Histidine protein kinase SaeS (saeS) in Staphylococcus aureus

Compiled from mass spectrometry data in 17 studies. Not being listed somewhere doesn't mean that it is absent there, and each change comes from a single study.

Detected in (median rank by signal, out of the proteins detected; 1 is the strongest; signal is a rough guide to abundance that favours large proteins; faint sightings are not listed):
* cultured cells [no. 570 of 1500 (13 studies, middle half 550 to 730)]

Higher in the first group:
* ciprofloxacin-resistant Staphylococcus aureus (strain NCTC 8325 background) vs ciprofloxacin-sensitive Staphylococcus aureus (strain NCTC 8325 background); ciprofloxacin-resistant vs ciprofloxacin-sensitive strain, both in TSB medium: 7.4-fold (n=3)
* Staphylococcus aureus USA300 JE2 cultures in BHI broth; cefazolin (16 µg/mL) vs untreated: 4.5-fold (n=3)
* Staphylococcus aureus JE2 (MRSA) cultures grown on agar; growth on bovine serum vs growth on BHI: 2.8-fold (n=5)
* Staphylococcus aureus JE2 (MRSA) cultures grown on agar; growth in milk vs growth on BHI: 4.5-fold (n=5)
* Staphylococcus aureus JE2 (MRSA) cultures grown on agar; growth in milk vs growth on bovine serum: 1.7-fold (n=5)
* Staphylococcus aureus NCTC 8325 bacteria adhered to 3D-printed Ti-6Al-4V ELI surfaces for 8 h; TiO2 nanotube surface vs plain 3D-printed titanium surface: 1.7-fold (n=3)

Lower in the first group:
* S. aureus Newman cultured in TSB; crizotinib (0.5x MIC, 2 h) vs untreated: 1.6-fold (n=3)
* Staphylococcus aureus USA300 JE2 strains grown in Mueller-Hinton broth; monensin-resistant mutant 3 vs susceptible parent strain: 1.7-fold (n=2)